**Equus caballus DNAJC13 DnaJ (Hsp40) homolog, subfamily C, member 13**

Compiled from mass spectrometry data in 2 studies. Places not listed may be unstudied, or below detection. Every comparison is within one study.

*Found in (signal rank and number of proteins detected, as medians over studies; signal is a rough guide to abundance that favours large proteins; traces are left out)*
myofibroblasts | no. 1800 of 3200 (1 study)
right atrium | no. 2300 of 4800 (1 study)
left ventricle | no. 2300 of 4500 (1 study)
right ventricle | no. 2400 of 4600 (1 study)
left atrium | no. 2500 of 4500 (1 study)